## Os05g0364600 protein (Os05g0364600) in Oryza sativa

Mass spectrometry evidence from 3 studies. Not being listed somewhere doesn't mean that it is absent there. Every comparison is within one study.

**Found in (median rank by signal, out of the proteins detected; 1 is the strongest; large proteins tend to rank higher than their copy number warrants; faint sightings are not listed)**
cultured cells; #880 of 1900 (1 study)
leaf; #1800 of 7000 (2 studies, 1800 to 1900)
seed; #1800 of 6000 (1 study)